Protein content of Chinese black truffle (Tuber indicum) fruit bodies [1-341 of 1366]

Fruit bodies of the Chinese black truffle, a cheaper species often passed off as the Perigord truffle, were homogenized, freeze-dried and analysed by data-independent LC-MS/MS. No protein database for this species was used. Its proteins were detected through peptides shared with the Perigord, Italian white and summer truffle sequences, and they carry those species' identifiers.

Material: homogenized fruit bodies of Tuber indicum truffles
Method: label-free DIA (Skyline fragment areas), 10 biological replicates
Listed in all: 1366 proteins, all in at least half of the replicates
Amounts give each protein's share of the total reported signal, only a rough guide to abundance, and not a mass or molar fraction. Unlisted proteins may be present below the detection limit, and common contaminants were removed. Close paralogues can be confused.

1. alpha-glucosidase (GSTUAT00003051001); 36000 ppm
2. alpha-glucosidase (GSTUM_00008333001); 36000 ppm
3. Linoleate 8R-lipoxygenase (GSTUAT00003219001); 30000 ppm
4. Superoxide dismutase [Cu-Zn] (GSTUM_00003168001); 27000 ppm
5. (Perigord truffle) hypothetical protein (GSTUM_00010075001); 19000 ppm
6. (Perigord truffle) hypothetical protein (GSTUM_00008561001); 19000 ppm
7. (Perigord truffle) hypothetical protein (GSTUM_00006891001); 16000 ppm
8. Peptide hydrolase (GSTUM_00008292001); 16000 ppm
9. (Perigord truffle) hypothetical protein (GSTUM_00011192001); 13000 ppm
10. (Perigord truffle) hypothetical protein (GSTUM_00003974001); 12000 ppm
11. Uncharacterized protein (GSTUAT00005385001); 12000 ppm
12. tyrosinase (GSTUM_00008562001); 12000 ppm
13. Glutamate dehydrogenase (GSTUAT00001243001); 11000 ppm
14. Uncharacterized protein (GSTUAT00008872001); 11000 ppm
15. Adenosylhomocysteinase (GSTUAT00001975001); 9700 ppm
16. Protein disulfide-isomerase (GSTUM_00006762001); 9600 ppm
17. (Perigord truffle) hypothetical protein (GSTUM_00010746001); 9500 ppm
18. Heme peroxidase (C7212DRAFT_339907); 9400 ppm
19. Phosphatidylserine decarboxylase (GSTUAT00004306001); 8900 ppm
20. Flavodoxin-like domain-containing protein (GSTUAT00005748001); 8900 ppm
21. Uncharacterized protein (C7212DRAFT_300217); 8700 ppm
22. 5-methyltetrahydropteroyltriglutamate--homocysteine S-methyltransferase (GSTUAT00006763001); 8500 ppm
23. Heat shock 70 kDa protein (GSTUAT00004671001); 7700 ppm
24. ATP synthase subunit beta (GSTUAT00004616001); 6800 ppm
25. Ubiquitin carboxyl-terminal hydrolase (C7212DRAFT_338994); 6400 ppm
26. Catalase (GSTUAT00000355001); 6000 ppm
27. Catalase (GSTUM_00010313001); 5500 ppm
28. Transketolase (GSTUAT00008401001); 5400 ppm
29. NmrA-like domain-containing protein (GSTUAT00002700001); 5400 ppm
30. (Perigord truffle) hypothetical protein (GSTUM_00002364001); 5200 ppm
31. Adenosylhomocysteinase (GSTUM_00011415001); 4900 ppm
32. Glyceraldehyde-3-phosphate dehydrogenase (GSTUAT00003179001); 4900 ppm
33. 5-methyltetrahydropteroyltriglutamate--homocysteine S-methyltransferase (GSTUM_00005323001); 4800 ppm
34. Calmodulin (GSTUAT00001715001); 4600 ppm
35. (Perigord truffle) hypothetical protein (GSTUM_00001751001); 4500 ppm
36. pyridoxal 5'-phosphate synthase (glutamine hydrolyzing) (GSTUM_00005271001); 4200 ppm
37. Uncharacterized protein (GSTUAT00001614001); 4200 ppm
38. ATP synthase subunit alpha (GSTUAT00008671001); 4100 ppm
39. Malate dehydrogenase (GSTUM_00001731001); 4100 ppm
40. S-adenosylmethionine synthase (GSTUAT00008566001); 4000 ppm
41. 6-phosphogluconate dehydrogenase, decarboxylating (GSTUAT00004760001); 4000 ppm
42. Argininosuccinate synthase (GSTUAT00007217001); 4000 ppm
43. Malate dehydrogenase (GSTUAT00005619001); 4000 ppm
44. (Perigord truffle) hypothetical protein (GSTUM_00002517001); 3900 ppm
45. (Perigord truffle) hypothetical protein (GSTUM_00010279001); 3600 ppm
46. Transaldolase (GSTUM_00000035001); 3600 ppm
47. Malate dehydrogenase (GSTUM_00005180001); 3600 ppm
48. Enolase (GSTUAT00005116001); 3400 ppm
49. Enoyl reductase (ER) domain-containing protein (GSTUAT00006349001); 3400 ppm
50. phosphogluconate dehydrogenase (NADP(+)-dependent, decarboxylating) (GSTUM_00005638001); 3300 ppm
51. Pyruvate decarboxylase (GSTUAT00006260001); 3300 ppm
52. Aldehyde dehydrogenase (GSTUM_00004330001); 3200 ppm
53. Cell division control protein 48 (GSTUAT00001467001); 3200 ppm
54. Transaldolase (GSTUAT00007536001); 3200 ppm
55. Alkaline phosphatase (GSTUAT00008363001); 3100 ppm
56. Endoplasmic reticulum chaperone BiP (GSTUAT00006308001); 3100 ppm
57. (Perigord truffle) hypothetical protein (GSTUM_00012114001); 3100 ppm
58. Nucleoside diphosphate kinase (GSTUAT00005350001); 3100 ppm
59. Piwi domain-containing protein (GSTUAT00006249001); 3000 ppm
60. Glycosyltransferase Family 4 protein (C7212DRAFT_299786); 2800 ppm
61. Formate dehydrogenase (GSTUAT00007156001); 2800 ppm
62. Heat shock protein 60 (GSTUAT00005931001); 2800 ppm
63. GMC oxidoreductase (C7212DRAFT_323947); 2800 ppm
64. 14-3-3 domain-containing protein (GSTUAT00003875001); 2700 ppm
65. (Perigord truffle) hypothetical protein (GSTUM_00000081001); 2600 ppm
66. alcohol dehydrogenase (GSTUM_00006862001); 2600 ppm
67. inositol-3-phosphate synthase (GSTUAT00001812001); 2600 ppm
68. 40S ribosomal protein S18 (GSTUAT00005235001); 2600 ppm
69. (Perigord truffle) hypothetical protein (GSTUM_00011894001); 2600 ppm
70. (Perigord truffle) hypothetical protein (GSTUM_00005228001); 2600 ppm
71. ABM domain-containing protein (GSTUAT00003449001); 2600 ppm
72. Sulfate adenylyltransferase (MET3); 2500 ppm
73. Prohibitin (GSTUAT00008397001); 2500 ppm
74. Nucleoside diphosphate kinase (C7212DRAFT_334662); 2500 ppm
75. Tubulin beta chain (GSTUAT00003443001); 2500 ppm
76. Elongation factor 2 (GSTUAT00006411001); 2300 ppm
77. Histone H4 (GSTUAT00000229001); 2300 ppm
78. Actin (GSTUAT00003978001); 2200 ppm
79. Serine hydroxymethyltransferase (GSTUAT00006265001); 2200 ppm
80. Uncharacterized protein (GSTUAT00003157001); 2200 ppm
81. (Perigord truffle) hypothetical protein (GSTUM_00004607001); 2100 ppm
82. non-chaperonin molecular chaperone ATPase (GSTUAT00004813001); 2100 ppm
83. Triosephosphate isomerase (GSTUM_00001435001); 2100 ppm
84. Glutamate pyruvate transaminase (GSTUAT00002892001); 2100 ppm
85. Iron-sulfur cluster biogenesis chaperone, mitochondrial (C7212DRAFT_307997); 2100 ppm
86. alpha-mannosidase (GSTUAT00005837001); 2100 ppm
87. ADP/ATP translocase (GSTUAT00004754001); 2000 ppm
88. (Perigord truffle) hypothetical protein (GSTUM_00000583001); 2000 ppm
89. T6SS Phospholipase effector Tle1-like catalytic domain-containing protein (GSTUAT00003220001); 2000 ppm
90. Benzoquinone reductase (C7212DRAFT_304669); 2000 ppm
91. Glutamate dehydrogenase (GSTUM_00004021001); 2000 ppm
92. Carbohydrate Esterase Family 4 protein (C7212DRAFT_366260); 1900 ppm
93. Small ribosomal subunit protein uS7 domain-containing protein (GSTUAT00005284001); 1900 ppm
94. Histone H2B (GSTUAT00004656001); 1900 ppm
95. Pyruvate decarboxylase (GSTUM_00006321001); 1900 ppm
96. Mannitol-1-phosphate 5-dehydrogenase (GSTUAT00001931001); 1900 ppm
97. Aldehyde dehydrogenase (GSTUAT00001537001); 1900 ppm
98. 40S ribosomal protein S3 (GSTUAT00007406001); 1900 ppm
99. Phosphoacetylglucosamine mutase (GSTUAT00001672001); 1800 ppm
100. Alpha-1,4 glucan phosphorylase (GSTUAT00006784001); 1800 ppm
101. RRM domain-containing protein (GSTUAT00008892001); 1800 ppm
102. Aminopeptidase (GSTUAT00008857001); 1800 ppm
103. Meiotic expression up-regulated protein 6 PH domain-containing protein (GSTUAT00007200001); 1800 ppm
104. Adenosine kinase (GSTUM_00005193001); 1800 ppm
105. Aconitate hydratase, mitochondrial (GSTUAT00007809001); 1800 ppm
106. fumarate reductase (NADH) (GSTUAT00006845001); 1800 ppm
107. Band 7 domain-containing protein (GSTUAT00000310001); 1700 ppm
108. Mitochondrial carrier (C7212DRAFT_232027); 1700 ppm
109. (Perigord truffle) hypothetical protein (GSTUM_00000499001); 1700 ppm
110. Peptide hydrolase (C7212DRAFT_283414); 1700 ppm
111. UTP--glucose-1-phosphate uridylyltransferase (GSTUAT00001335001); 1700 ppm
112. (Perigord truffle) hypothetical protein (GSTUM_00008393001); 1700 ppm
113. HAD-like protein (C7212DRAFT_313919); 1700 ppm
114. GST N-terminal domain-containing protein (GSTUAT00000262001); 1600 ppm
115. Metallo-beta-lactamase domain-containing protein (GSTUAT00007513001); 1600 ppm
116. Septin-type G domain-containing protein (GSTUAT00008544001); 1600 ppm
117. transketolase (GSTUM_00011095001); 1600 ppm
118. 3-isopropylmalate dehydrogenase (GSTUM_00006378001); 1600 ppm
119. Phosphoglycerate kinase (GSTUM_00003252001); 1500 ppm
120. thioredoxin-dependent peroxiredoxin (GSTUAT00002774001); 1500 ppm
121. Glutamine synthetase (GSTUAT00005454001); 1500 ppm
122. inositol-3-phosphate synthase (GSTUM_00005405001); 1500 ppm
123. (Perigord truffle) hypothetical protein (GSTUM_00003850001); 1500 ppm
124. (Perigord truffle) hypothetical protein (GSTUM_00009337001); 1500 ppm
125. (Perigord truffle) hypothetical protein (GSTUM_00009589001); 1500 ppm
126. CFEM domain-containing protein (C7212DRAFT_362954); 1500 ppm
127. (Perigord truffle) hypothetical protein (GSTUM_00009757001); 1400 ppm
128. Calponin-homology (CH) domain-containing protein (GSTUAT00004021001); 1400 ppm
129. (Perigord truffle) hypothetical protein (GSTUM_00006474001); 1400 ppm
130. ATP-dependent RNA helicase eIF4A (GSTUM_00008763001); 1400 ppm
131. Chaperonin GroL (C7212DRAFT_366567); 1400 ppm
132. Phosphoenolpyruvate carboxykinase (ATP) (C7212DRAFT_306829); 1400 ppm
133. Mitochondrial genome maintenance protein MGM101 (GSTUAT00005023001); 1400 ppm
134. Tubulin alpha chain (GSTUAT00005913001); 1400 ppm
135. (Perigord truffle) hypothetical protein (GSTUM_00004053001); 1300 ppm
136. Glutathione S-transferase omega-like 2 (GSTUM_00004090001); 1300 ppm
137. Cofilin (GSTUM_00009340001); 1300 ppm
138. (Perigord truffle) hypothetical protein (GSTUM_00006718001); 1300 ppm
139. Alpha-1,4 glucan phosphorylase (GSTUM_00005850001); 1300 ppm
140. Small ribosomal subunit protein uS11 (GSTUAT00007412001); 1300 ppm
141. Peptide hydrolase (GSTUM_00001164001); 1200 ppm
142. 10 kDa heat shock protein, mitochondrial (GSTUAT00006823001); 1200 ppm
143. Enterotoxin (C7212DRAFT_346241); 1200 ppm
144. (Perigord truffle) hypothetical protein (GSTUM_00002784001); 1200 ppm
145. aspartyl aminopeptidase (GSTUAT00006671001); 1200 ppm
146. (Perigord truffle) hypothetical protein (GSTUM_00009572001); 1200 ppm
147. N-acetyltransferase domain-containing protein (GSTUAT00002062001); 1200 ppm
148. (Perigord truffle) hypothetical protein (GSTUM_00005604001); 1200 ppm
149. Isocitrate dehydrogenase [NAD] subunit 2, mitochondrial (GSTUAT00005062001); 1200 ppm
150. (Perigord truffle) hypothetical protein (GSTUM_00011349001); 1200 ppm
151. Plasma membrane ATPase (GSTUAT00005924001); 1200 ppm
152. Catalase (C7212DRAFT_328608); 1200 ppm
153. 26S proteasome regulatory subunit 6B homolog (GSTUAT00005964001); 1200 ppm
154. Malate dehydrogenase (GSTUAT00004717001); 1100 ppm
155. 14-3-3 domain-containing protein (GSTUAT00002143001); 1100 ppm
156. (Perigord truffle) hypothetical protein (GSTUM_00010048001); 1100 ppm
157. V-type proton ATPase catalytic subunit A (GSTUAT00001568001); 1100 ppm
158. Phosphoenolpyruvate carboxykinase (ATP) (GSTUAT00002947001); 1100 ppm
159. Clp R domain-containing protein (GSTUAT00008909001); 1100 ppm
160. WSC domain-containing protein (GSTUAT00000862001); 1100 ppm
161. (Perigord truffle) hypothetical protein (GSTUM_00009341001); 1100 ppm
162. (Perigord truffle) hypothetical protein (GSTUM_00002320001); 1100 ppm
163. (Perigord truffle) hypothetical protein (GSTUM_00002612001); 1100 ppm
164. (Perigord truffle) hypothetical protein (GSTUM_00008355001); 1100 ppm
165. Phosphoglucomutase (GSTUAT00001096001); 1100 ppm
166. ATP synthase subunit beta (GSTUM_00002474001); 1100 ppm
167. Piwi-domain-containing protein (C7212DRAFT_296696); 1000 ppm
168. Piwi domain-containing protein (GSTUAT00001868001); 1000 ppm
169. Phosphoglucomutase (GSTUM_00001433001); 1000 ppm
170. (Perigord truffle) hypothetical protein (GSTUM_00007541001); 1000 ppm
171. Cellobiose dehydrogenase cytochrome domain-containing protein (GSTUAT00002879001); 1000 ppm
172. FAD/NAD(P)-binding domain-containing protein (GSTUAT00001575001); 1000 ppm
173. Ubiquitin-like domain-containing protein (GSTUAT00007740001); 1000 ppm
174. Phosphoglycerate kinase (GSTUAT00008644001); 1000 ppm
175. T6SS Phospholipase effector Tle1-like catalytic domain-containing protein (GSTUAT00001712001); 1000 ppm
176. Peptidase M20 dimerisation domain-containing protein (GSTUAT00000521001); 990 ppm
177. GTP-binding protein rhoA (GSTUAT00001148001); 990 ppm
178. Peroxidase (GSTUAT00008852001); 990 ppm
179. Protein phosphatase 2C homolog 2 (C7212DRAFT_231598); 980 ppm
180. Uncharacterized protein (GSTUAT00004447001); 970 ppm
181. (Perigord truffle) hypothetical protein (GSTUM_00006237001); 960 ppm
182. Cupin type-1 domain-containing protein (GSTUAT00002024001); 960 ppm
183. RRM domain-containing protein (C7212DRAFT_307496); 960 ppm
184. Vacuolar proton pump subunit B (GSTUAT00001413001); 940 ppm
185. (Perigord truffle) hypothetical protein (GSTUM_00006890001); 930 ppm
186. GTP cyclohydrolase N-terminal domain-containing protein (GSTUAT00003969001); 920 ppm
187. DUF7707 domain-containing protein (GSTUAT00008556001); 920 ppm
188. Superoxide dismutase (GSTUAT00004102001); 920 ppm
189. ATP citrate synthase (GSTUAT00004740001); 920 ppm
190. Dihydrolipoamide acetyltransferase component of pyruvate dehydrogenase complex (GSTUAT00003177001); 910 ppm
191. (Perigord truffle) hypothetical protein (GSTUM_00002324001); 910 ppm
192. calcium/calmodulin-dependent protein kinase (GSTUAT00005705001); 900 ppm
193. Malate dehydrogenase (C7212DRAFT_311367); 900 ppm
194. (Perigord truffle) hypothetical protein (GSTUM_00001597001); 900 ppm
195. Trehalose-6-phosphate synthase (GSTUAT00005521001); 890 ppm
196. Hydantoinase B/oxoprolinase domain-containing protein (GSTUAT00004269001); 870 ppm
197. glycogenin glucosyltransferase (GSTUM_00005701001); 870 ppm
198. 4-hydroxyphenylpyruvate dioxygenase (GSTUM_00000546001); 870 ppm
199. Glutamine synthetase (GSTUM_00001013001); 860 ppm
200. tyrosinase (GSTUAT00003966001); 860 ppm
201. (Perigord truffle) hypothetical protein (GSTUM_00004007001); 860 ppm
202. RNA helicase (GSTUAT00006869001); 850 ppm
203. Phosphoacetylglucosamine mutase (C7212DRAFT_280301); 850 ppm
204. Calcofluor white hypersensitive protein (C7212DRAFT_338601); 850 ppm
205. Phosphatase PP2A regulatory subunit A/Splicing factor 3B subunit 1-like HEAT repeat domain-containing protein (GSTUAT00003106001); 850 ppm
206. 3-isopropylmalate dehydrogenase (GSTUAT00007492001); 840 ppm
207. Glycogen debranching enzyme (GSTUAT00002661001); 830 ppm
208. UDP-N-acetylglucosamine diphosphorylase (GSTUM_00002433001); 830 ppm
209. (Perigord truffle) hypothetical protein (GSTUM_00008743001); 820 ppm
210. Pyruvate decarboxylase (C7212DRAFT_338258); 820 ppm
211. Aminopeptidase (GSTUAT00004609001); 820 ppm
212. Proteasome subunit alpha type (GSTUM_00010410001); 820 ppm
213. Peptide hydrolase (GSTUAT00003042001); 810 ppm
214. SHSP domain-containing protein (GSTUAT00004038001); 810 ppm
215. Mannitol-1-phosphate 5-dehydrogenase (GSTUM_00011542001); 810 ppm
216. Fructose-bisphosphate aldolase (GSTUAT00001103001); 810 ppm
217. Obg-like ATPase 1 (GSTUAT00001960001); 800 ppm
218. 40S ribosomal protein S17 (GSTUAT00004406001); 800 ppm
219. CCT-beta (GSTUAT00001423001); 790 ppm
220. tyrosinase (C7212DRAFT_172472); 790 ppm
221. (Perigord truffle) hypothetical protein (GSTUM_00003257001); 780 ppm
222. AAA ATPase (C7212DRAFT_361902); 780 ppm
223. Glutathione reductase (GSTUAT00001172001); 780 ppm
224. Glucose-methanol-choline oxidoreductase N-terminal domain-containing protein (GSTUAT00003889001); 770 ppm
225. Survival factor 1 (GSTUAT00005804001); 770 ppm
226. Uncharacterized protein (C7212DRAFT_314768); 770 ppm
227. thioredoxin-dependent peroxiredoxin (GSTUM_00008248001); 760 ppm
228. ATP-dependent molecular chaperone HSC82 (C7212DRAFT_334453); 760 ppm
229. (Perigord truffle) hypothetical protein (GSTUM_00004558001); 760 ppm
230. VWFA domain-containing protein (GSTUAT00006170001); 760 ppm
231. RRM domain-containing protein (GSTUAT00000771001); 760 ppm
232. (Perigord truffle) hypothetical protein (GSTUM_00011422001); 750 ppm
233. Cyanovirin-N domain-containing protein (GSTUAT00003056001); 740 ppm
234. K Homology domain-containing protein (GSTUAT00003067001); 740 ppm
235. Rho GDP-dissociation inhibitor (GSTUAT00001562001); 730 ppm
236. Non-histone chromosomal protein 6 (GSTUM_00001197001); 730 ppm
237. Endonuclease (GSTUAT00006025001); 720 ppm
238. Proteasome subunit alpha type (GSTUAT00008844001); 720 ppm
239. Glutamate dehydrogenase (C7212DRAFT_309346); 710 ppm
240. (Perigord truffle) hypothetical protein (GSTUM_00008228001); 710 ppm
241. Cysteine synthase 1 (GSTUAT00007467001); 710 ppm
242. (Perigord truffle) hypothetical protein (GSTUM_00001755001); 700 ppm
243. 40S ribosomal protein S8 (GSTUM_00009915001); 700 ppm
244. Ribosomal protein L30 ferredoxin-like fold domain-containing protein (GSTUAT00008637001); 700 ppm
245. Phytase-like domain-containing protein (GSTUAT00008701001); 690 ppm
246. Uncharacterized protein (GSTUAT00005914001); 690 ppm
247. T6SS Phospholipase effector Tle1-like catalytic domain-containing protein (C7212DRAFT_314392); 690 ppm
248. Multifunctional fusion protein (GSTUAT00003190001); 690 ppm
249. fumarate reductase (NADH) (GSTUM_00008820001); 690 ppm
250. Thioredoxin reductase (GSTUM_00008708001); 680 ppm
251. Nicotinamide N-methyltransferase (GSTUAT00003104001); 680 ppm
252. Aminopeptidase (GSTUM_00002465001); 680 ppm
253. (Perigord truffle) hypothetical protein (GSTUM_00010867001); 680 ppm
254. Uncharacterized protein (GSTUAT00003180001); 680 ppm
255. (Perigord truffle) hypothetical protein (GSTUM_00007281001); 670 ppm
256. peptide-methionine (S)-S-oxide reductase (GSTUAT00007141001); 670 ppm
257. Small COPII coat GTPase SAR1 (GSTUM_00012085001); 670 ppm
258. Proteasome subunit beta (GSTUAT00000114001); 670 ppm
259. Phosphotransferase (GSTUAT00003246001); 660 ppm
260. 40S ribosomal protein S4 (GSTUAT00001639001); 660 ppm
261. Uncharacterized protein (C7212DRAFT_365474); 650 ppm
262. Uncharacterized protein (GSTUAT00004624001); 650 ppm
263. (Perigord truffle) hypothetical protein (GSTUM_00012089001); 650 ppm
264. Small ribosomal subunit protein eS1 (RPS1); 650 ppm
265. (Perigord truffle) hypothetical protein (GSTUM_00000199001); 650 ppm
266. (Perigord truffle) hypothetical protein (GSTUM_00002935001); 650 ppm
267. Branched-chain-amino-acid aminotransferase (GSTUAT00001407001); 640 ppm
268. Glucose-6-phosphate 1-dehydrogenase (GSTUM_00008696001); 640 ppm
269. (Perigord truffle) hypothetical protein (GSTUM_00007051001); 640 ppm
270. Cytochrome b5 heme-binding domain-containing protein (GSTUAT00007238001); 640 ppm
271. Cleavage and polyadenylation specificity factor subunit 5 (GSTUAT00008315001); 630 ppm
272. 1,4-alpha-glucan-branching enzyme (GSTUAT00007617001); 630 ppm
273. AMP-dependent synthetase/ligase domain-containing protein (GSTUAT00006400001); 630 ppm
274. Adenosylhomocysteinase (C7212DRAFT_321234); 630 ppm
275. Peptidase M20 dimerisation domain-containing protein (GSTUAT00001054001); 630 ppm
276. Pyruvate carboxylase (GSTUAT00005117001); 620 ppm
277. (Perigord truffle) hypothetical protein (GSTUM_00003867001); 620 ppm
278. Aminopeptidase (GSTUM_00009912001); 620 ppm
279. Carbohydrate-Binding Module Family 48 protein (C7212DRAFT_326909); 620 ppm
280. Sulfite reductase [NADPH] subunit beta (GSTUAT00000042001); 620 ppm
281. T-complex protein 1 subunit gamma (GSTUAT00007735001); 620 ppm
282. FMN hydroxy acid dehydrogenase domain-containing protein (GSTUAT00003160001); 610 ppm
283. Dihydrolipoyl dehydrogenase (GSTUM_00007439001); 610 ppm
284. Dipeptidyl-peptidase V (GSTUAT00005755001); 610 ppm
285. ATP synthase subunit beta (C7212DRAFT_326570); 610 ppm
286. Probable Xaa-Pro aminopeptidase P (AMPP); 610 ppm
287. (Perigord truffle) hypothetical protein (GSTUM_00003538001); 610 ppm
288. peptide-methionine (S)-S-oxide reductase (GSTUM_00004791001); 600 ppm
289. Enolase (GSTUM_00009058001); 600 ppm
290. (Perigord truffle) hypothetical protein (GSTUM_00004708001); 590 ppm
291. Septin-type G domain-containing protein (GSTUAT00006298001); 590 ppm
292. Amine oxidase (GSTUM_00008554001); 590 ppm
293. Phosphotransferase (GSTUM_00006856001); 590 ppm
294. (Perigord truffle) hypothetical protein (GSTUM_00007713001); 590 ppm
295. Probable quinone oxidoreductase (C7212DRAFT_313832); 590 ppm
296. Fructose-1,6-bisphosphatase (GSTUAT00004103001); 580 ppm
297. T-complex protein 1 subunit epsilon (GSTUAT00009058001); 580 ppm
298. tyrosinase (GSTUAT00003447001); 580 ppm
299. Carbamoyl phosphate synthase arginine-specific large chain, mitochondrial (GSTUAT00005766001); 580 ppm
300. Small ribosomal subunit protein uS5 (GSTUAT00001758001); 580 ppm
301. alpha-glucosidase (C7212DRAFT_358589); 570 ppm
302. Glutamate pyruvate transaminase (C7212DRAFT_161415); 570 ppm
303. Peptide hydrolase (C7212DRAFT_180040); 570 ppm
304. Protein phosphatase PP2A regulatory subunit B (GSTUAT00009097001); 570 ppm
305. (Perigord truffle) hypothetical protein (GSTUM_00010358001); 570 ppm
306. (Perigord truffle) hypothetical protein (GSTUM_00000288001); 560 ppm
307. 5-methyltetrahydropteroyltriglutamate--homocysteine S-methyltransferase (C7212DRAFT_312258); 560 ppm
308. ATP-dependent RNA helicase FAL1 (GSTUAT00005709001); 550 ppm
309. Citrate synthase (GSTUAT00002616001); 550 ppm
310. Saccharopine dehydrogenase [NADP(+), L-glutamate-forming] (GSTUM_00000988001); 550 ppm
311. Serine hydroxymethyltransferase (C7212DRAFT_231913); 550 ppm
312. Argininosuccinate synthase (GSTUM_00003467001); 550 ppm
313. (Perigord truffle) hypothetical protein (GSTUM_00006317001); 540 ppm
314. Uncharacterized protein (C7212DRAFT_332332); 540 ppm
315. Inositol-1-monophosphatase (GSTUAT00005772001); 540 ppm
316. Probable beta-glucosidase E (GSTUAT00002869001); 540 ppm
317. (Perigord truffle) hypothetical protein (GSTUM_00002352001); 530 ppm
318. (Perigord truffle) hypothetical protein (GSTUM_00008041001); 530 ppm
319. Prohibitin (GSTUAT00007913001); 530 ppm
320. (Perigord truffle) hypothetical protein (GSTUM_00002177001); 530 ppm
321. (Perigord truffle) hypothetical protein (GSTUM_00003300001); 520 ppm
322. Serine/threonine-protein phosphatase (GSTUAT00001621001); 520 ppm
323. Importin-95 (GSTUAT00005296001); 520 ppm
324. 1,3-beta-glucanosyltransferase (GSTUAT00006205001); 520 ppm
325. 1,3-beta-glucanosyltransferase (GSTUM_00007490001); 520 ppm
326. Uncharacterized protein (GSTUAT00002552001); 520 ppm
327. Superoxide dismutase [Cu-Zn] (C7212DRAFT_330602); 510 ppm
328. 40S ribosomal protein S28 (GSTUAT00007753001); 510 ppm
329. Importin N-terminal domain-containing protein (C7212DRAFT_301517); 510 ppm
330. Inosine-5'-monophosphate dehydrogenase (GSTUAT00008057001); 510 ppm
331. Cystathionine beta-synthase (GSTUAT00003557001); 510 ppm
332. (Perigord truffle) hypothetical protein (GSTUM_00004141001); 510 ppm
333. Alkaline phosphatase (GSTUAT00005995001); 510 ppm
334. Zn(2)-C6 fungal-type domain-containing protein (GSTUAT00001543001); 500 ppm
335. N-terminal nucleophile aminohydrolase (C7212DRAFT_196785); 500 ppm
336. NodB homology domain-containing protein (GSTUAT00006699001); 500 ppm
337. (Perigord truffle) hypothetical protein (GSTUM_00002926001); 500 ppm
338. Peptidase M28 domain-containing protein (GSTUAT00008094001); 500 ppm
339. 6,7-dimethyl-8-ribityllumazine synthase (GSTUM_00001408001); 500 ppm
340. Alpha-L-rhamnosidase six-hairpin glycosidase domain-containing protein (GSTUAT00000679001); 490 ppm
341. Probable Xaa-Pro aminopeptidase P (GSTUAT00004948001); 490 ppm

Two alpha-glucosidases lead the list, alongside linoleate 8R-lipoxygenase and Cu-Zn superoxide dismutase. Because identification depends on peptides conserved with related species, proteins that differ in sequence from the reference genomes are likely under-represented.